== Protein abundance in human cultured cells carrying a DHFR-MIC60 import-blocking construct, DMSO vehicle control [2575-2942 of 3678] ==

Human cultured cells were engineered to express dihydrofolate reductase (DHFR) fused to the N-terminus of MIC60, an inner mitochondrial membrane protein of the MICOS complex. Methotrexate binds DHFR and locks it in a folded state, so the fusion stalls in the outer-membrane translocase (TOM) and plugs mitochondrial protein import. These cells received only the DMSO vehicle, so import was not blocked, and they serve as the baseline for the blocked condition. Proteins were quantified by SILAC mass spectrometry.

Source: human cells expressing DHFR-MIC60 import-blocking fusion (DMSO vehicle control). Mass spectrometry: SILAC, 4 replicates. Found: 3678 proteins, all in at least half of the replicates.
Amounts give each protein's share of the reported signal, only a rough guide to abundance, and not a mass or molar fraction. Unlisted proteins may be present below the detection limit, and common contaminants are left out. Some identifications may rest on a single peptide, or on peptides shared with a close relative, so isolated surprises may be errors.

gene	protein id	protein name	amount (ppm)	seen in
DBR1	Q9UK59	Lariat debranching enzyme	9.4	4/4
RFC5	P40937	Replication factor C subunit 5	9.4	4/4
CHPF2	Q9P2E5	Chondroitin sulfate glucuronyltransferase	9.4	4/4
PIGU	Q9H490	GPI-anchor transamidase component PIGU	9.4	4/4
PYM1	Q9BRP8	Partner of Y14 and mago	9.4	4/4
CPSF3	Q9UKF6	Cleavage and polyadenylation specificity factor subunit 3	9.4	4/4
RIPK1	Q13546	Receptor-interacting serine/threonine-protein kinase 1	9.3	4/4
KDM5C	P41229	Lysine-specific demethylase 5C	9.3	4/4
WDR77	Q9BQA1	Methylosome protein WDR77	9.3	4/4
CLIP1	P30622	CAP-Gly domain-containing linker protein 1	9.3	4/4
RRAS	P10301	Ras-related protein R-Ras	9.3	4/4
TAOK1	Q7L7X3	Serine/threonine-protein kinase TAO1	9.2	4/4
CCPG1	Q9ULG6	Cell cycle progression protein 1	9.2	4/4
NLE1	Q9NVX2	Notchless protein homolog 1	9.2	4/4
LRP8	Q14114	Low-density lipoprotein receptor-related protein 8	9.2	4/4
CSTF2	P33240	Cleavage stimulation factor subunit 2	9.2	4/4
ERH	P84090	Enhancer of rudimentary homolog	9.2	4/4
TTLL12	Q14166	Tubulin--tyrosine ligase-like protein 12	9.2	4/4
BMS1	Q14692	Ribosome biogenesis protein BMS1 homolog	9.2	4/4
RFC3	P40938	Replication factor C subunit 3	9.2	4/4
PRP4K	Q13523	Serine/threonine-protein kinase PRP4 homolog	9.2	4/4
FCHO2	Q0JRZ9	F-BAR domain only protein 2	9.2	4/4
LAMTOR3	Q9UHA4	Ragulator complex protein LAMTOR3	9.1	4/4
RAB22A	Q9UL26	Ras-related protein Rab-22A	9.1	4/4
LRRC1	Q9BTT6	Leucine-rich repeat-containing protein 1	9.1	4/4
NUP50	Q9UKX7	Nuclear pore complex protein Nup50	9.1	4/4
ACTL6A	O96019	Actin-like protein 6A	9.1	4/4
GTPBP6	O43824	Putative GTP-binding protein 6	9.1	4/4
ACSF2	Q96CM8	Medium-chain acyl-CoA ligase ACSF2, mitochondrial	9.1	4/4
NAV1	Q8NEY1	Neuron navigator 1	9.1	4/4
VPS52	Q8N1B4	Vacuolar protein sorting-associated protein 52 homolog	9.1	4/4
RNMT	O43148	mRNA cap guanine-N(7) methyltransferase	9	4/4
POFUT2	Q9Y2G5	GDP-fucose protein O-fucosyltransferase 2	9	4/4
PRIM2	P49643	DNA primase large subunit	9	4/4
NUP54	Q7Z3B4	Nucleoporin p54	9	4/4
GALNS	P34059	N-acetylgalactosamine-6-sulfatase	9	4/4
PPIC	P45877	Peptidyl-prolyl cis-trans isomerase C	9	4/4
ABHD6	Q9BV23	Monoacylglycerol lipase ABHD6	8.9	4/4
VAMP4	O75379	Vesicle-associated membrane protein 4	8.9	4/4
MYH14	Q7Z406	Myosin-14	8.9	4/4
PDK3	Q15120	[Pyruvate dehydrogenase (acetyl-transferring)] kinase isozyme 3, mitochondrial	8.9	4/4
DNAJC25	Q9H1X3	DnaJ homolog subfamily C member 25	8.9	4/4
SLC12A9	Q9BXP2	Solute carrier family 12 member 9	8.9	4/4
SEC24A	O95486	Protein transport protein Sec24A	8.8	4/4
PALMD	Q9NP74	Palmdelphin	8.8	4/4
BTF3	P20290	Transcription factor BTF3	8.8	4/4
NIPSNAP3A	Q9UFN0	Protein NipSnap homolog 3A	8.8	4/4
PGS1	Q32NB8	CDP-diacylglycerol--glycerol-3-phosphate 3-phosphatidyltransferase, mitochondrial	8.8	4/4
TACC2	O95359	Transforming acidic coiled-coil-containing protein 2	8.8	4/4
COIL	P38432	Coilin	8.8	4/4
CHCHD6	Q9BRQ6	MICOS complex subunit MIC25	8.8	4/4
NPR3	P17342	Atrial natriuretic peptide receptor 3	8.8	4/4
DIDO1	Q9BTC0	Death-inducer obliterator 1	8.8	4/4
EXOC8	Q8IYI6	Exocyst complex component 8	8.8	4/4
FTL	P02792	Ferritin light chain	8.8	4/4
PTGR3	Q8N4Q0	Prostaglandin reductase 3	8.7	4/4
RBM42	Q9BTD8	RNA-binding protein 42	8.7	4/4
RCL1	Q9Y2P8	RNA 3'-terminal phosphate cyclase-like protein	8.7	4/4
STX16	O14662	Syntaxin-16	8.7	4/4
SMPDL3B	Q92485	Acid sphingomyelinase-like phosphodiesterase 3b	8.7	4/4
TTC1	Q99614	Tetratricopeptide repeat protein 1	8.7	4/4
FKBP14	Q9NWM8	Peptidyl-prolyl cis-trans isomerase FKBP14	8.6	4/4
TCIRG1	Q13488	V-type proton ATPase 116 kDa subunit a 3	8.6	4/4
PRKCI	P41743	Protein kinase C iota type	8.6	4/4
NELFCD	Q8IXH7	Negative elongation factor C/D	8.6	4/4
ARHGEF1	Q92888	Rho guanine nucleotide exchange factor 1	8.6	4/4
CAPNS1	P04632	Calpain small subunit 1	8.6	4/4
ARHGEF7	Q14155	Rho guanine nucleotide exchange factor 7	8.6	4/4
PTPN9	P43378	Tyrosine-protein phosphatase non-receptor type 9	8.6	4/4
PEX26	Q7Z412	Peroxisome assembly protein 26	8.5	4/4
RFT1	Q96AA3	Man(5)GlcNAc(2)-PP-dolichol translocation protein RFT1	8.5	4/4
TMEM38B	Q9NVV0	Trimeric intracellular cation channel type B	8.5	4/4
PALS1	Q8N3R9	Protein PALS1	8.5	4/4
NRBP1	Q9UHY1	Nuclear receptor-binding protein	8.5	4/4
PPAN	Q9NQ55	Suppressor of SWI4 1 homolog	8.5	4/4
APOOL	Q6UXV4	MICOS complex subunit MIC27	8.4	4/4
SNX4	O95219	Sorting nexin-4	8.4	4/4
NIBAN1	Q9BZQ8	Protein Niban 1	8.4	4/4
PAFAH2	Q99487	Platelet-activating factor acetylhydrolase 2, cytoplasmic	8.4	4/4
C2CD2	Q9Y426	C2 domain-containing protein 2	8.4	4/4
RPTOR	Q8N122	Regulatory-associated protein of mTOR	8.4	4/4
LIG3	P49916	DNA ligase 3	8.4	4/4
SPAG5	Q96R06	Sperm-associated antigen 5	8.4	4/4
LDAH	Q9H6V9	Lipid droplet-associated hydrolase	8.4	4/4
SLMAP	Q14BN4	Sarcolemmal membrane-associated protein	8.3	4/4
CHST14	Q8NCH0	Carbohydrate sulfotransferase 14	8.3	4/4
UBE2K	P61086	Ubiquitin-conjugating enzyme E2 K	8.3	4/4
RBM10	P98175	RNA-binding protein 10	8.3	4/4
DOCK10	Q96BY6	Dedicator of cytokinesis protein 10	8.3	4/4
HSPA1L	P34931	Heat shock 70 kDa protein 1-like	8.3	4/4
UBR5	O95071	E3 ubiquitin-protein ligase UBR5	8.3	4/4
RAD21	O60216	Double-strand-break repair protein rad21 homolog	8.3	4/4
AIP	O00170	AH receptor-interacting protein	8.3	4/4
TRIM26	Q12899	Tripartite motif-containing protein 26	8.2	4/4
VPS4B	O75351	Vacuolar protein sorting-associated protein 4B	8.2	4/4
SKP1	P63208	S-phase kinase-associated protein 1	8.2	4/4
THADA	Q6YHU6	tRNA (32-2'-O)-methyltransferase regulator THADA	8.2	4/4
NRDC	O43847	Nardilysin	8.2	4/4
NGDN	Q8NEJ9	Neuroguidin	8.2	4/4
MMUT	P22033	Methylmalonyl-CoA mutase, mitochondrial	8.2	4/4
SLC35B3	Q9H1N7	Adenosine 3'-phospho 5'-phosphosulfate transporter 2	8.1	4/4
POLR2H	P52434	DNA-directed RNA polymerases I, II, and III subunit RPABC3	8.1	4/4
PHIP	Q8WWQ0	PH-interacting protein	8.1	4/4
CASKIN2	Q8WXE0	Caskin-2	8.1	4/4
SPAG1	Q07617	Sperm-associated antigen 1	8.1	4/4
PATJ	Q8NI35	InaD-like protein	8.1	4/4
TTI1	O43156	TELO2-interacting protein 1 homolog	8.1	4/4
TLCD4	Q96MV1	TLC domain-containing protein 4	8.1	4/4
XPNPEP3	Q9NQH7	Xaa-Pro aminopeptidase 3	8.1	4/4
WDR48	Q8TAF3	WD repeat-containing protein 48	8.1	4/4
PARS2	Q7L3T8	Probable proline--tRNA ligase, mitochondrial	8.1	4/4
COPS6	Q7L5N1	COP9 signalosome complex subunit 6	8.1	4/4
SUN2	Q9UH99	SUN domain-containing protein 2	8.1	4/4
SQSTM1	Q13501	Sequestosome-1	8.1	4/4
PLSCR3	Q9NRY6	Phospholipid scramblase 3	8.1	4/4
DNAJC21	Q5F1R6	DnaJ homolog subfamily C member 21	8.1	4/4
B3GAT3	O94766	Galactosylgalactosylxylosylprotein 3-beta-glucuronosyltransferase 3	8	4/4
NKRF	O15226	NF-kappa-B-repressing factor	8	4/4
TMEM120A	Q9BXJ8	Transmembrane protein 120A	8	4/4
RICTOR	Q6R327	Rapamycin-insensitive companion of mTOR	8	4/4
NHS	Q6T4R5	Actin remodeling regulator NHS	8	4/4
DNAJB14	Q8TBM8	DnaJ homolog subfamily B member 14	8	4/4
SPATS2	Q86XZ4	Spermatogenesis-associated serine-rich protein 2	8	4/4
TXNRD1	Q16881	Thioredoxin reductase 1, cytoplasmic	8	4/4
TYW1	Q9NV66	S-adenosyl-L-methionine-dependent tRNA 4-demethylwyosine synthase TYW1	8	4/4
PRRC1	Q96M27	Protein PRRC1	8	4/4
HSPG2	P98160	Basement membrane-specific heparan sulfate proteoglycan core protein	7.9	4/4
RTN4IP1	Q8WWV3	NAD(P)H oxidoreductase RTN4IP1, mitochondrial	7.9	4/4
HMGA1	P17096	High mobility group protein HMG-I/HMG-Y	7.9	4/4
RAB20	Q9NX57	Ras-related protein Rab-20	7.9	4/4
PTMA	P06454	Prothymosin alpha	7.9	4/4
OCRL	Q01968	Inositol polyphosphate 5-phosphatase OCRL	7.9	4/4
SNAP29	O95721	Synaptosomal-associated protein 29	7.9	3/4
SNX12	Q9UMY4	Sorting nexin-12	7.9	4/4
EHHADH	Q08426	Peroxisomal bifunctional enzyme	7.8	4/4
MACO1	Q8N5G2	Macoilin	7.8	4/4
RINT1	Q6NUQ1	RAD50-interacting protein 1	7.8	4/4
MEMO1	Q9Y316	Protein MEMO1	7.8	4/4
RMC1	Q96DM3	Regulator of MON1-CCZ1 complex	7.8	4/4
ANKFY1	Q9P2R3	Rabankyrin-5	7.8	4/4
ADAM9	Q13443	Disintegrin and metalloproteinase domain-containing protein 9	7.8	4/4
ATPAF2	Q8N5M1	ATP synthase mitochondrial F1 complex assembly factor 2	7.8	4/4
RAP2C	Q9Y3L5	Ras-related protein Rap-2c	7.8	4/4
OAS3	Q9Y6K5	2'-5'-oligoadenylate synthase 3	7.7	4/4
EIF1	P41567	Eukaryotic translation initiation factor 1	7.7	4/4
CDC123	O75794	Translation initiation factor eIF2 assembly protein	7.7	4/4
RNH1	P13489	Ribonuclease inhibitor	7.7	4/4
BUD23	O43709	18S rRNA (guanine-N(7))-methyltransferase	7.7	4/4
POLR1C	O15160	DNA-directed RNA polymerases I and III subunit RPAC1	7.7	4/4
TFIP11	Q9UBB9	Tuftelin-interacting protein 11	7.7	4/4
URB1	O60287	Nucleolar pre-ribosomal-associated protein 1	7.6	4/4
ACP1	P24666	Low molecular weight phosphotyrosine protein phosphatase	7.6	4/4
CDK7	P50613	Cyclin-dependent kinase 7	7.6	4/4
C6orf89	Q6UWU4	Bombesin receptor-activated protein C6orf89	7.6	4/4
WDR11	Q9BZH6	WD repeat-containing protein 11	7.6	4/4
CDK2	P24941	Cyclin-dependent kinase 2	7.6	4/4
HSPA4L	O95757	Heat shock 70 kDa protein 4L	7.6	4/4
DPYSL2	Q16555	Dihydropyrimidinase-related protein 2	7.6	4/4
SLC26A2	P50443	Sulfate transporter	7.6	4/4
BORCS6	Q96GS4	BLOC-1-related complex subunit 6	7.6	4/4
TTC7A	Q9ULT0	Tetratricopeptide repeat protein 7A	7.6	4/4
HGSNAT	Q68CP4	Heparan-alpha-glucosaminide N-acetyltransferase	7.6	4/4
COPS2	P61201	COP9 signalosome complex subunit 2	7.6	4/4
SLC6A9	P48067	Sodium- and chloride-dependent glycine transporter 1	7.6	4/4
TARBP1	Q13395	tRNA (guanosine(18)-2'-O)-methyltransferase TARBP1	7.6	4/4
RNF40	O75150	E3 ubiquitin-protein ligase BRE1B	7.6	4/4
TNFRSF10B	O14763	Tumor necrosis factor receptor superfamily member 10B	7.6	4/4
CCNB1	P14635	G2/mitotic-specific cyclin-B1	7.6	4/4
STAM	Q92783	Signal transducing adapter molecule 1	7.5	4/4
CHTOP	Q9Y3Y2	Chromatin target of PRMT1 protein	7.5	4/4
NELFE	P18615	Negative elongation factor E	7.5	4/4
COQ5	Q5HYK3	2-methoxy-6-polyprenyl-1,4-benzoquinol methylase, mitochondrial	7.5	4/4
METTL17	Q9H7H0	Ribosome assembly protein METTL17, mitochondrial	7.5	4/4
PCCA	P05165	Propionyl-CoA carboxylase alpha chain, mitochondrial	7.4	4/4
MARS2	Q96GW9	Methionine--tRNA ligase, mitochondrial	7.4	4/4
NAXE	Q8NCW5	NAD(P)H-hydrate epimerase	7.4	4/4
TIAL1	Q01085	Nucleolysin TIAR	7.4	4/4
YY1	P25490	Transcriptional repressor protein YY1	7.4	4/4
SREBF1	P36956	Sterol regulatory element-binding protein 1	7.4	4/4
CMSS1	Q9BQ75	Protein CMSS1	7.4	4/4
SH3GL1	Q99961	Endophilin-A2	7.4	4/4
DDR2	Q16832	Discoidin domain-containing receptor 2	7.4	4/4
UBE2L3	P68036	Ubiquitin-conjugating enzyme E2 L3	7.4	4/4
COPS3	Q9UNS2	COP9 signalosome complex subunit 3	7.4	4/4
FBXO7	Q9Y3I1	F-box only protein 7	7.4	4/4
NUDT21	O43809	Cleavage and polyadenylation specificity factor subunit 5	7.4	4/4
ATRN	O75882	Attractin	7.4	4/4
MPST	P25325	3-mercaptopyruvate sulfurtransferase	7.4	4/4
CIT	O14578	Citron Rho-interacting kinase	7.3	4/4
SUGP2	Q8IX01	SURP and G-patch domain-containing protein 2	7.3	4/4
PECR	Q9BY49	Peroxisomal trans-2-enoyl-CoA reductase	7.3	4/4
NEK9	Q8TD19	Serine/threonine-protein kinase Nek9	7.3	4/4
PPOX	P50336	Protoporphyrinogen oxidase	7.3	4/4
NUDT19	A8MXV4	Acyl-coenzyme A diphosphatase NUDT19	7.3	4/4
STBD1	O95210	Starch-binding domain-containing protein 1	7.2	4/4
PDE12	Q6L8Q7	2',5'-phosphodiesterase 12	7.2	4/4
SHTN1	A0MZ66	Shootin-1	7.2	4/4
DCUN1D1	Q96GG9	DCN1-like protein 1	7.2	4/4
SLC26A6	Q9BXS9	Solute carrier family 26 member 6	7.2	4/4
ANKZF1	Q9H8Y5	tRNA endonuclease ANKZF1	7.2	4/4
HRAS	P01112	GTPase HRas	7.2	4/4
EXOC5	O00471	Exocyst complex component 5	7.2	4/4
BPHL	Q86WA6	Serine hydrolase BPHL	7.2	4/4
TIA1	P31483	Cytotoxic granule associated RNA binding protein TIA1	7.2	4/4
SRP9	P49458	Signal recognition particle 9 kDa protein	7.1	4/4
H1-10	Q92522	Histone H1.10	7.1	4/4
POMK	Q9H5K3	Protein O-mannose kinase	7.1	4/4
EHBP1L1	Q8N3D4	EH domain-binding protein 1-like protein 1	7.1	4/4
LRP1	Q07954	Prolow-density lipoprotein receptor-related protein 1	7.1	4/4
TUBB3	Q13509	Tubulin beta-3 chain	7.1	4/4
ANKRD17	O75179	Ankyrin repeat domain-containing protein 17	7.1	4/4
MTIF2	P46199	Translation initiation factor IF-2, mitochondrial	7.1	4/4
VPS13C	Q709C8	Intermembrane lipid transfer protein VPS13C	7	4/4
PUS7	Q96PZ0	Pseudouridylate synthase 7 homolog	7	4/4
OXNAD1	Q96HP4	Oxidoreductase NAD-binding domain-containing protein 1	7	4/4
ST3GAL4	Q11206	CMP-N-acetylneuraminate-beta-galactosamide-alpha-2,3-sialyltransferase 4	7	4/4
TSPAN6	O43657	Tetraspanin-6	7	4/4
BLMH	Q13867	Bleomycin hydrolase	7	4/4
TOMM5	Q8N4H5	Mitochondrial import receptor subunit TOM5 homolog	7	4/4
TPD52	P55327	Tumor protein D52	7	4/4
IQGAP3	Q86VI3	Ras GTPase-activating-like protein IQGAP3	7	4/4
PARD3	Q8TEW0	Partitioning defective 3 homolog	7	4/4
CSRP2	Q16527	Cysteine and glycine-rich protein 2	7	4/4
MAP7D3	Q8IWC1	MAP7 domain-containing protein 3	6.9	4/4
PKP4	Q99569	Plakophilin-4	6.9	4/4
TEX10	Q9NXF1	Testis-expressed protein 10	6.9	4/4
RRP1	P56182	Ribosomal RNA processing protein 1 homolog A	6.9	4/4
PDS5B	Q9NTI5	Sister chromatid cohesion protein PDS5 homolog B	6.9	4/4
FADS1	O60427	Acyl-CoA (8-3)-desaturase	6.9	4/4
RPS6KA1	Q15418	Ribosomal protein S6 kinase alpha-1	6.9	4/4
UBA5	Q9GZZ9	Ubiquitin-like modifier-activating enzyme 5	6.9	4/4
USP34	Q70CQ2	Ubiquitin carboxyl-terminal hydrolase 34	6.9	4/4
MRPS10	P82664	Small ribosomal subunit protein uS10m	6.9	4/4
RELL1	Q8IUW5	RELT-like protein 1	6.9	4/4
KIF5C	O60282	Kinesin heavy chain isoform 5C	6.9	4/4
PDP1	Q9P0J1	[Pyruvate dehydrogenase [acetyl-transferring]]-phosphatase 1, mitochondrial	6.8	4/4
ANAPC7	Q9UJX3	Anaphase-promoting complex subunit 7	6.8	4/4
EEFSEC	P57772	Selenocysteine-specific elongation factor	6.8	4/4
SLC44A2	Q8IWA5	Choline transporter-like protein 2	6.8	4/4
MST1R	Q04912	Macrophage-stimulating protein receptor	6.8	4/4
DIS3	Q9Y2L1	Exosome complex exonuclease RRP44	6.8	4/4
ISCA1	Q9BUE6	Iron-sulfur cluster assembly 1 homolog, mitochondrial	6.7	4/4
VPS53	Q5VIR6	Vacuolar protein sorting-associated protein 53 homolog	6.7	4/4
NOB1	Q9ULX3	RNA-binding protein NOB1	6.7	4/4
DCTN4	Q9UJW0	Dynactin subunit 4	6.7	4/4
HLTF	Q14527	Helicase-like transcription factor	6.7	4/4
LIMS1	P48059	LIM and senescent cell antigen-like-containing domain protein 1	6.7	4/4
PHYH	O14832	Phytanoyl-CoA dioxygenase, peroxisomal	6.7	4/4
ATP7B	P35670	Copper-transporting ATPase 2	6.7	4/4
GSK3B	P49841	Glycogen synthase kinase-3 beta	6.7	4/4
TUBA1C	Q9BQE3	Tubulin alpha-1C chain	6.7	4/4
PARP4	Q9UKK3	Protein mono-ADP-ribosyltransferase PARP4	6.7	4/4
NVL	O15381	Nuclear valosin-containing protein-like	6.7	4/4
LRCH4	O75427	Leucine-rich repeat and calponin homology domain-containing protein 4	6.7	4/4
PRKACB	P22694	cAMP-dependent protein kinase catalytic subunit beta	6.7	4/4
GCLM	P48507	Glutamate--cysteine ligase regulatory subunit	6.7	4/4
PRNP	P04156	Major prion protein	6.6	4/4
FASTKD1	Q53R41	FAST kinase domain-containing protein 1, mitochondrial	6.6	4/4
POLR1G	O15446	DNA-directed RNA polymerase I subunit RPA34	6.6	4/4
GOLM2	Q6P4E1	Protein GOLM2	6.6	4/4
UTP14A	Q9BVJ6	U3 small nucleolar RNA-associated protein 14 homolog A	6.6	4/4
TTC39C	Q8N584	Tetratricopeptide repeat protein 39C	6.6	4/4
AKAP8	O43823	A-kinase anchor protein 8	6.6	4/4
RNF149	Q8NC42	E3 ubiquitin-protein ligase RNF149	6.6	4/4
AVL9	Q8NBF6	Late secretory pathway protein AVL9 homolog	6.6	4/4
LLGL2	Q6P1M3	LLGL scribble cell polarity complex component 2	6.6	4/4
TLCD1	Q96CP7	TLC domain-containing protein 1	6.6	4/4
VPS13D	Q5THJ4	Intermembrane lipid transfer protein VPS13D	6.5	4/4
CHMP1A	Q9HD42	Charged multivesicular body protein 1a	6.5	3/4
TBC1D5	Q92609	TBC1 domain family member 5	6.5	4/4
UTP25	Q68CQ4	U3 small nucleolar RNA-associated protein 25 homolog	6.5	4/4
ASCC2	Q9H1I8	Activating signal cointegrator 1 complex subunit 2	6.5	4/4
HDAC1	Q13547	Histone deacetylase 1	6.5	4/4
ZC3H11A	O75152	Zinc finger CCCH domain-containing protein 11A	6.5	4/4
DOLPP1	Q86YN1	Dolichyldiphosphatase 1	6.4	4/4
C17orf75	Q9HAS0	Protein Njmu-R1	6.4	4/4
FAM8A1	Q9UBU6	Protein FAM8A1	6.4	4/4
SMARCB1	Q12824	SWI/SNF-related matrix-associated actin-dependent regulator of chromatin subfamily B member 1	6.4	4/4
SLC19A2	O60779	Thiamine transporter 1	6.4	4/4
CNOT2	Q9NZN8	CCR4-NOT transcription complex subunit 2	6.4	4/4
SLC25A20	O43772	Mitochondrial carnitine/acylcarnitine carrier protein	6.4	4/4
THNSL1	Q8IYQ7	Threonine synthase-like 1	6.4	4/4
BLTP2	Q14667	Bridge-like lipid transfer protein family member 2	6.4	4/4
STARD3NL	O95772	STARD3 N-terminal-like protein	6.4	4/4
SLC35A4	L0R6Q1	SLC35A4 upstream open reading frame protein	6.4	4/4
PFKM	P08237	ATP-dependent 6-phosphofructokinase, muscle type	6.4	4/4
FAM83H	Q6ZRV2	Protein FAM83H	6.3	4/4
NFXL1	Q6ZNB6	NF-X1-type zinc finger protein NFXL1	6.3	4/4
AKR1B1	P15121	Aldo-keto reductase family 1 member B1	6.3	4/4
TLE3	Q04726	Transducin-like enhancer protein 3	6.3	4/4
IWS1	Q96ST2	Protein IWS1 homolog	6.3	4/4
PPP6R3	Q5H9R7	Serine/threonine-protein phosphatase 6 regulatory subunit 3	6.3	4/4
CLN3	Q13286	Battenin	6.3	4/4
RPUSD4	Q96CM3	Pseudouridylate synthase RPUSD4, mitochondrial	6.3	4/4
CSNK1D	P48730	Casein kinase I isoform delta	6.3	4/4
C1GALT1	Q9NS00	Glycoprotein-N-acetylgalactosamine 3-beta-galactosyltransferase 1	6.3	4/4
CDK9	P50750	Cyclin-dependent kinase 9	6.3	4/4
H2AC21	Q8IUE6	Histone H2A type 2-B	6.2	4/4
SELENOF	O60613	Selenoprotein F	6.2	4/4
LRRFIP2	Q9Y608	Leucine-rich repeat flightless-interacting protein 2	6.2	4/4
SMPD4	Q9NXE4	Sphingomyelin phosphodiesterase 4	6.2	4/4
AKAP13	Q12802	A-kinase anchor protein 13	6.2	4/4
CDS2	O95674	Phosphatidate cytidylyltransferase 2	6.2	4/4
ICOSLG	O75144	ICOS ligand	6.2	4/4
BIN1	O00499	Myc box-dependent-interacting protein 1	6.2	4/4
APPL1	Q9UKG1	DCC-interacting protein 13-alpha	6.2	4/4
CAPN2	P17655	Calpain-2 catalytic subunit	6.2	4/4
VPS51	Q9UID3	Vacuolar protein sorting-associated protein 51 homolog	6.2	4/4
RRP7A	Q9Y3A4	Ribosomal RNA-processing protein 7 homolog A	6.2	4/4
TNRC6B	Q9UPQ9	Trinucleotide repeat-containing gene 6B protein	6.1	4/4
NDUFB1	O75438	NADH dehydrogenase [ubiquinone] 1 beta subcomplex subunit 1	6.1	4/4
STX18	Q9P2W9	Syntaxin-18	6.1	4/4
ITGA6	P23229	Integrin alpha-6	6.1	4/4
TANC2	Q9HCD6	Protein TANC2	6.1	4/4
PNKD	Q8N490	Probable thioesterase PNKD	6.1	4/4
COG1	Q8WTW3	Conserved oligomeric Golgi complex subunit 1	6.1	4/4
PSMA2	P25787	Proteasome subunit alpha type-2	6	4/4
MBLAC2	Q68D91	Acyl-coenzyme A thioesterase MBLAC2	6	4/4
CCDC88A	Q3V6T2	Girdin	6	4/4
POLR1E	Q9GZS1	DNA-directed RNA polymerase I subunit RPA49	6	4/4
ALDH6A1	Q02252	Methylmalonate-semialdehyde/malonate-semialdehyde dehydrogenase [acylating], mitochondrial	6	4/4
ATRX	P46100	Transcriptional regulator ATRX	6	2/4
HGH1	Q9BTY7	Protein HGH1 homolog	6	4/4
CADM4	Q8NFZ8	Cell adhesion molecule 4	6	4/4
CDK5RAP2	Q96SN8	CDK5 regulatory subunit-associated protein 2	6	4/4
STX8	Q9UNK0	Syntaxin-8	6	4/4
GNL2	Q13823	Nucleolar GTP-binding protein 2	6	4/4
ASCC1	Q8N9N2	Activating signal cointegrator 1 complex subunit 1	6	4/4
UBXN1	Q04323	UBX domain-containing protein 1	6	4/4
TPBG	Q13641	Trophoblast glycoprotein	5.9	4/4
RAB3D	O95716	Ras-related protein Rab-3D	5.9	4/4
Q6ZSR9	Q6ZSR9	Uncharacterized protein FLJ45252	5.9	4/4
DTNB	O60941	Dystrobrevin beta	5.9	3/4
COASY	Q13057	Bifunctional coenzyme A synthase	5.9	4/4
NUMB	P49757	Protein numb homolog	5.9	4/4
SERINC1	Q9NRX5	Serine incorporator 1	5.8	4/4
IGF2BP2	Q9Y6M1	Insulin-like growth factor 2 mRNA-binding protein 2	5.8	4/4
CNPY4	Q8N129	Protein canopy homolog 4	5.8	4/4
RPRD2	Q5VT52	Regulation of nuclear pre-mRNA domain-containing protein 2	5.7	4/4
TDP2	O95551	Tyrosyl-DNA phosphodiesterase 2	5.7	4/4
ST7	Q9NRC1	Suppressor of tumorigenicity 7 protein	5.7	4/4
ADCY9	O60503	Adenylate cyclase type 9	5.7	4/4
VAC14	Q08AM6	Protein VAC14 homolog	5.7	4/4
ZC3HC1	Q86WB0	Zinc finger C3HC-type protein 1	5.6	4/4
DOCK5	Q9H7D0	Dedicator of cytokinesis protein 5	5.6	4/4
NSUN5	Q96P11	28S rRNA (cytosine-C(5))-methyltransferase	5.6	4/4
RBM34	P42696	RNA-binding protein 34	5.6	4/4
KNTC1	P50748	Kinetochore-associated protein 1	5.6	4/4
HECTD1	Q9ULT8	E3 ubiquitin-protein ligase HECTD1	5.6	4/4
POLG	P54098	DNA polymerase subunit gamma-1	5.6	4/4
SPR	P35270	Sepiapterin reductase	5.5	4/4
TSN	Q15631	Translin	5.5	4/4
PEBP1	P30086	Phosphatidylethanolamine-binding protein 1	5.5	4/4
THOC1	Q96FV9	THO complex subunit 1	5.5	4/4
MRPL50	Q8N5N7	Large ribosomal subunit protein mL50	5.5	4/4
POGZ	Q7Z3K3	Pogo transposable element with ZNF domain	5.4	4/4
AGPAT2	O15120	1-acyl-sn-glycerol-3-phosphate acyltransferase beta	5.4	4/4
ITGA5	P08648	Integrin alpha-5	5.4	4/4
ZC3H4	Q9UPT8	Zinc finger CCCH domain-containing protein 4	5.4	4/4
TBCE	Q15813	Tubulin-specific chaperone E	5.4	4/4
FITM2	Q8N6M3	Acyl-coenzyme A diphosphatase FITM2	5.4	4/4
ALG11	Q2TAA5	GDP-Man:Man(3)GlcNAc(2)-PP-Dol alpha-1,2-mannosyltransferase	5.4	4/4
WDR82	Q6UXN9	WD repeat-containing protein 82	5.4	4/4
IGSF8	Q969P0	Immunoglobulin superfamily member 8	5.4	4/4
MYO10	Q9HD67	Unconventional myosin-X	5.4	4/4
NF1	P21359	Neurofibromin	5.4	4/4
SLC25A15	Q9Y619	Mitochondrial ornithine transporter 1	5.4	4/4
MYPN	Q86TC9	Myopalladin	5.4	4/4